## Longissimus dorsi muscle proteome of small-body Lijiang pigs at 6 months versus birth [1-219 of 1752]

Small-body, slow-growing Lijiang pigs, a Chinese indigenous breed, had longissimus dorsi muscle sampled at birth and, in a separate cohort, at 6 months of age. The comparison follows postnatal maturation of the loin muscle, when neonatal fibres become adult fast glycolytic fibres and grow in size.

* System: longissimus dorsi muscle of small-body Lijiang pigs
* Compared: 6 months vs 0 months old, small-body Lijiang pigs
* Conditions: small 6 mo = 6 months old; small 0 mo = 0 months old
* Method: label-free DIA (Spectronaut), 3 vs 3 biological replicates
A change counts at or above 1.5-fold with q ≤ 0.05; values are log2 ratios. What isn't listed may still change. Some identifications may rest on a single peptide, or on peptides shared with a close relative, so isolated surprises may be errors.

Of 4327 proteins tested, 876 were higher and 876 lower in “small 6 mo” than in “small 0 mo”.

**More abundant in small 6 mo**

| id | name | log2 ratio |
| --- | --- | --- |
| ENSSSCP00000027781.3 | immunoglobulin like and fibronectin type III domain containing 1 | +5.8 |
| ACTN3 | actinin alpha 3 | +5.5 |
| MYH4 | Myosin-4 | +5.4 |
| MYBPC2 | myosin binding protein C2 | +5.1 |
| ENSSSCP00000032672.1 |  | +4.9 |
| LDHA | L-lactate dehydrogenase A chain | +4.8 |
| ENSSSCP00000031402.2 |  | +4.4 |
| GAPDH | Glyceraldehyde-3-phosphate dehydrogenase | +4.3 |
| ANKRD17 | ankyrin repeat domain 17 | +4.2 |
| PNPO | pyridoxamine 5'-phosphate oxidase | +4.2 |
| ENSSSCP00000002694.5 |  | +4.1 |
| ME1 | malic enzyme 1 | +4.1 |
| ENSSSCP00000071951.2 |  | +4.0 |
| GPI | Glucose-6-phosphate isomerase | +3.9 |
| GBP1 | guanylate binding protein 1 | +3.9 |
| ASB2 | ankyrin repeat and SOCS box containing 2 | +3.9 |
| PGAM2 | phosphoglycerate mutase 2 | +3.9 |
| CA13 | carbonic anhydrase 13 | +3.9 |
| PKM | pyruvate kinase M1/2 | +3.8 |
| PYGM | glycogen phosphorylase, muscle associated | +3.8 |
| CA2 | carbonic anhydrase 2 | +3.8 |
| ENO2 | enolase 2 | +3.8 |
| HPX | hemopexin | +3.8 |
| TMA7 | translation machinery associated 7 homolog | +3.7 |
| ENO3 | enolase 3 | +3.7 |
| PHKG1 | phosphorylase kinase catalytic subunit gamma 1 | +3.7 |
| ENSSSCP00000032358.2 | dual specificity phosphatase 13 | +3.7 |
| AK1 | Adenylate kinase isoenzyme 1 | +3.7 |
| BACH2 | BTB domain and CNC homolog 2 | +3.6 |
| PHKA1 | phosphorylase kinase regulatory subunit alpha 1 | +3.6 |
| ENSSSCP00000069687.2 |  | +3.6 |
| AMPD1 | adenosine monophosphate deaminase 1 | +3.6 |
| GPD1 | glycerol-3-phosphate dehydrogenase 1 | +3.6 |
| ENSSSCP00000002690.4 |  | +3.6 |
| PFKM | phosphofructokinase, muscle | +3.6 |
| CP | ceruloplasmin | +3.5 |
| GAPDH | glyceraldehyde-3-phosphate dehydrogenase | +3.5 |
| BPGM | bisphosphoglycerate mutase | +3.5 |
| FBP2 | fructose-bisphosphatase 2 | +3.5 |
| PDLIM7 | PDZ and LIM domain 7 | +3.4 |
| PGM2L1 | phosphoglucomutase 2 like 1 | +3.4 |
| OCRL | OCRL inositol polyphosphate-5-phosphatase | +3.4 |
| ALDOA | aldolase, fructose-bisphosphate A | +3.4 |
| GYG1 | glycogenin 1 | +3.4 |
| SELENOW | selenoprotein W | +3.4 |
| SLC37A4 | solute carrier family 37 member 4 | +3.4 |
| ENSSSCP00000039213.1 |  | +3.3 |
| PHKB | phosphorylase kinase regulatory subunit beta | +3.3 |
| RCC1L | RCC1 like | +3.3 |
| PGK1 | phosphoglycerate kinase 1 | +3.2 |
| CA3 | Carbonic anhydrase 3 | +3.2 |
| PRKAG3 | protein kinase AMP-activated non-catalytic subunit gamma 3 | +3.1 |
| ENSSSCP00000014864.3 |  | +3.1 |
| ENSSSCP00000068465.2 |  | +3.1 |
| CMBL | carboxymethylenebutenolidase homolog | +3.1 |
| RFK | riboflavin kinase | +3.0 |
| RABGGTA | Geranylgeranyl transferase type-2 subunit alpha | +3.0 |
| PPP1R14C | protein phosphatase 1 regulatory inhibitor subunit 14C | +2.9 |
| TPI1 | triosephosphate isomerase 1 | +2.9 |
| ENSSSCP00000035711.2 | myosin light chain 1 | +2.9 |
| BRF2 | BRF2 RNA polymerase III transcription initiation factor subunit | +2.9 |
| TNNT3 | troponin T3, fast skeletal type | +2.8 |
| AKR1C8 | aldo-keto reductase family 1 member C8 | +2.7 |
| MAPT | microtubule associated protein tau | +2.7 |
| AMPD3 | adenosine monophosphate deaminase 3 | +2.7 |
| IMPA2 | inositol monophosphatase 2 | +2.7 |
| ENSSSCP00000018662.4 |  | +2.7 |
| YBX2 | Y-box binding protein 2 | +2.7 |
| PTER | phosphotriesterase related | +2.7 |
| STARD10 | StAR related lipid transfer domain containing 10 | +2.6 |
| AGL | amylo-alpha-1, 6-glucosidase, 4-alpha-glucanotransferase | +2.6 |
| CKM | creatine kinase, M-type | +2.6 |
| ENSSSCP00000029121.3 |  | +2.6 |
| TPM1 | tropomyosin 1 | +2.6 |
| MYOZ3 | myozenin 3 | +2.6 |
| ENSSSCP00000060053.2 |  | +2.6 |
| NEB | nebulin | +2.5 |
| PRKD1 | protein kinase D1 | +2.5 |
| ACYP2 | acylphosphatase 2 | +2.5 |
| LRRC2 | leucine rich repeat containing 2 | +2.5 |
| PRR33 | proline rich 33 | +2.5 |
| PEBP4 | phosphatidylethanolamine binding protein 4 | +2.5 |
| ASB4 | ankyrin repeat and SOCS box containing 4 | +2.4 |

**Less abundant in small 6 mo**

| gene or accession | protein name | log2 ratio |
| --- | --- | --- |
| FMOD | fibromodulin | -6.1 |
| KERA | keratocan | -5.6 |
| COL12A1 | collagen type XII alpha 1 chain | -5.2 |
| ENSSSCP00000005884.2 |  | -4.2 |
| COL1A1 | collagen type I alpha 1 chain | -3.9 |
| PYCR1 | pyrroline-5-carboxylate reductase 1 | -3.7 |
| COL1A2 | collagen type I alpha 2 chain | -3.7 |
| CSRP3 | cysteine and glycine rich protein 3 | -3.1 |
| PCOLCE | procollagen C-endopeptidase enhancer | -2.8 |
| ENSSSCP00000003528.2 | myeloid associated differentiation marker | -2.8 |
| COX7A2 | cytochrome c oxidase subunit 7A2 | -2.8 |
| HYI | hydroxypyruvate isomerase (putative) | -2.7 |
| CKAP4 | cytoskeleton associated protein 4 | -2.5 |
| POSTN | periostin | -2.5 |
| RCN3 | reticulocalbin 3 | -2.5 |
| COQ4 | coenzyme Q4 | -2.5 |
| SERHL2 | serine hydrolase like 2 | -2.5 |
| COMP | cartilage oligomeric matrix protein | -2.5 |
| COL14A1 | collagen type XIV alpha 1 chain | -2.5 |
| PGLYRP1 | peptidoglycan recognition protein 1 | -2.4 |
| CD63 | CD63 molecule | -2.4 |
| DPYSL4 | dihydropyrimidinase like 4 | -2.4 |
| DDAH1 | dimethylarginine dimethylaminohydrolase 1 | -2.4 |
| GOLIM4 | golgi integral membrane protein 4 | -2.4 |
| TFRC | transferrin receptor | -2.4 |
| ATIC | 5-aminoimidazole-4-carboxamide ribonucleotide formyltransferase/IMP cyclohydrolase | -2.4 |
| THBS1 | thrombospondin 1 | -2.4 |
| DPYSL3 | dihydropyrimidinase like 3 | -2.3 |
| HMGN1 | high mobility group nucleosome binding domain 1 | -2.3 |
| ECI2 | enoyl-CoA delta isomerase 2 | -2.3 |
| ENSSSCP00000000577.3 | mitochondrial ribosomal protein S35 | -2.3 |
| CASQ2 | calsequestrin 2 | -2.3 |
| TOMM7 | Mitochondrial import receptor subunit TOM7 homolog | -2.3 |
| SMUG1 | single-strand-selective monofunctional uracil-DNA glycosylase 1 | -2.3 |
| PAEP | Beta-lactoglobulin-1A/1C | -2.3 |
| TPPP3 | tubulin polymerization promoting protein family member 3 | -2.3 |
| ENSSSCP00000044679.1 |  | -2.3 |
| PPP1R3G | protein phosphatase 1 regulatory subunit 3G | -2.2 |
| BCKDHB | branched chain keto acid dehydrogenase E1 subunit beta | -2.2 |
| SELENOI | selenoprotein I | -2.2 |
| CRYM | crystallin mu | -2.2 |
| CILP2 | cartilage intermediate layer protein 2 | -2.2 |
| ZFP91 | ZFP91 zinc finger protein, atypical E3 ubiquitin ligase | -2.2 |
| ENSSSCP00000002001.2 |  | -2.2 |
| FAM180B | family with sequence similarity 180 member B | -2.1 |
| MRPL18 | mitochondrial ribosomal protein L18 | -2.1 |
| PPIC | peptidylprolyl isomerase C | -2.1 |
| PLIN2 | perilipin 2 | -2.1 |
| TMEM65 | transmembrane protein 65 | -2.1 |
| FKBP10 | FKBP prolyl isomerase 10 | -2.0 |
| OGN | osteoglycin | -2.0 |
| MRPL12 | mitochondrial ribosomal protein L12 | -2.0 |
| ASPN | asporin | -2.0 |
| ENSSSCP00000040902.1 |  | -2.0 |
| THBS4 | thrombospondin 4 | -2.0 |
| PHGDH | D-3-phosphoglycerate dehydrogenase | -2.0 |
| TRMT5 | tRNA methyltransferase 5 | -2.0 |
| FUBP1 | far upstream element binding protein 1 | -2.0 |
| ARSB | arylsulfatase B | -2.0 |
| GLUD1 |  | -1.9 |
| PTPMT1 | protein tyrosine phosphatase mitochondrial 1 | -1.9 |
| MARCKSL1 | MARCKS like 1 | -1.9 |
| RRP12 | ribosomal RNA processing 12 homolog | -1.9 |
| ATP1B4 | Protein ATP1B4 | -1.9 |
| ENSSSCP00000035282.3 | eukaryotic translation elongation factor 1 alpha 1 | -1.9 |
| ENSSSCP00000002548.3 |  | -1.9 |
| RPS6KA5 | ribosomal protein S6 kinase A5 | -1.9 |
| MFAP4 | microfibril associated protein 4 | -1.9 |
| MRPS2 | mitochondrial ribosomal protein S2 | -1.9 |
| NDUFAF1 | NADH:ubiquinone oxidoreductase complex assembly factor 1 | -1.9 |
| ENSSSCP00000001234.3 |  | -1.9 |
| MRPL46 | mitochondrial ribosomal protein L46 | -1.9 |
| FSCN1 | fascin actin-bundling protein 1 | -1.9 |
| TRAPPC11 | trafficking protein particle complex subunit 11 | -1.8 |
| TRA2B | transformer 2 beta homolog | -1.8 |
| AFP | Alpha-fetoprotein | -1.8 |
| ENSSSCP00000019428.2 | RNA binding motif protein 3 | -1.8 |
| ENSSSCP00000042503.2 | prothymosin alpha | -1.8 |
| KCTD12 | potassium channel tetramerization domain containing 12 | -1.8 |
| GPX7 | glutathione peroxidase 7 | -1.8 |
| MRPS22 | mitochondrial ribosomal protein S22 | -1.8 |
| CDC5L | cell division cycle 5 like | -1.8 |

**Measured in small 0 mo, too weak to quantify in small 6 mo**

| id | name | replicates detected |
| --- | --- | --- |
| ENSSSCP00000056721.2 |  | 3/3 |
| CDK5RAP1 | CDK5 regulatory subunit associated protein 1 | 3/3 |
| TNC | tenascin C | 3/3 |
| TNMD | tenomodulin | 3/3 |
| ENSSSCP00000036993.1 |  | 3/3 |
| MIEN1 | migration and invasion enhancer 1 | 3/3 |
| MGP | Matrix Gla protein | 3/3 |
| TACO1 | translational activator of cytochrome c oxidase I | 3/3 |
| IGSF1 | immunoglobulin superfamily member 1 | 3/3 |
| DLK1 | delta like non-canonical Notch ligand 1 | 3/3 |
| ASNS | asparagine synthetase (glutamine-hydrolyzing) | 3/3 |
| JUN | Jun proto-oncogene, AP-1 transcription factor subunit | 3/3 |
| ENSSSCP00000025027.3 | chromosome 6 C1orf50 homolog | 3/3 |
| ECSIT | ECSIT signaling integrator | 3/3 |
| MSL1 | MSL complex subunit 1 | 3/3 |
| PDK3 | pyruvate dehydrogenase kinase 3 | 3/3 |
| B3GAT3 | beta-1,3-glucuronyltransferase 3 | 3/3 |
| MTHFD2 | methylenetetrahydrofolate dehydrogenase (NADP+ dependent) 2, methenyltetrahydrofolate cyclohydrolase | 3/3 |
| ENSSSCP00000020127.3 |  | 3/3 |
| NRCAM | neuronal cell adhesion molecule | 3/3 |
| CCDC117 | coiled-coil domain containing 117 | 3/3 |
| TRAPPC5 | trafficking protein particle complex subunit 5 | 3/3 |
| COMMD7 | COMM domain containing 7 | 3/3 |
| NFS1 | NFS1 cysteine desulfurase | 3/3 |
| LARP7 | La ribonucleoprotein 7, transcriptional regulator | 3/3 |
| GSTA4 | glutathione S-transferase alpha 4 | 3/3 |
| SDHAF4 | succinate dehydrogenase complex assembly factor 4 | 3/3 |
| MYEF2 | myelin expression factor 2 | 3/3 |
| KBTBD11 | kelch repeat and BTB domain containing 11 | 3/3 |
| NR2C2 | nuclear receptor subfamily 2 group C member 2 | 3/3 |
| SRPX2 | sushi repeat containing protein X-linked 2 | 3/3 |
| AS3MT | arsenite methyltransferase | 3/3 |
| IGDCC4 | immunoglobulin superfamily DCC subclass member 4 | 3/3 |
| MEOX2 | mesenchyme homeobox 2 | 3/3 |
| ATXN7L3B | ataxin 7 like 3B | 3/3 |
| GAR1 | GAR1 ribonucleoprotein | 3/3 |
| CDC42EP4 | CDC42 effector protein 4 | 3/3 |
| PWWP3B | PWWP domain containing 3B | 3/3 |
| UTP3 | UTP3 small subunit processome component | 3/3 |
| ENSSSCP00000075190.1 |  | 3/3 |
| ENSSSCP00000068725.2 | SRSF protein kinase 3 | 3/3 |
| KCNE5 | potassium voltage-gated channel subfamily E regulatory subunit 5 | 3/3 |
| RBM5 | RNA binding motif protein 5 | 3/3 |
| APOM | Apolipoprotein M | 3/3 |
| TECRL | trans-2,3-enoyl-CoA reductase like | 3/3 |
| STARD7 | StAR related lipid transfer domain containing 7 | 3/3 |
| HARS2 | histidyl-tRNA synthetase 2, mitochondrial | 3/3 |
| LPL | lipoprotein lipase | 3/3 |
| ZNF768 | zinc finger protein 768 | 3/3 |
| HOGA1 | 4-hydroxy-2-oxoglutarate aldolase 1 | 3/3 |
| WDR36 | WD repeat domain 36 | 3/3 |
| ENSSSCP00000010737.2 |  | 3/3 |
| C17orf49 | chromosome 12 C17orf49 homolog | 3/3 |
| ITGA2 | integrin subunit alpha 2 | 3/3 |

Older muscle shows large gains in fast-fibre proteins (MYH4, ACTN3, MYBPC2) and in glycolytic and glycogen enzymes such as PYGM, PGAM2, PKM and ENO3. Newborn muscle is richer in matrix and tendon-type proteins: fibromodulin, keratocan, COL12A1, type I collagen, periostin and COMP are lower at 6 months, and tenascin C and tenomodulin are detected only at birth. The higher connective-tissue content of neonatal muscle, and possibly some included tendon, contributes to these differences.